**Bacteroides thetaiotaomicron BT_1549 (Dipeptidase (EC 3.4.-.-))**

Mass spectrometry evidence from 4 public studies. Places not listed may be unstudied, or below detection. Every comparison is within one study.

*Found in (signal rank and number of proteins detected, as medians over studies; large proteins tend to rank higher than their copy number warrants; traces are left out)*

- cultured cells; rank 720 of 1900 (4 studies, 230 to 820)
- cultured cells (Bacteroides thetaiotaomicron with Agathobacter rectalis); rank 870 of 2000 (1 study)

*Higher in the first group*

- rokA deletion in ppGpp0 background vs ppGpp0 alone — whole cells of Bacteroides thetaiotaomicron VPI-5482 — 1.5× (n=6)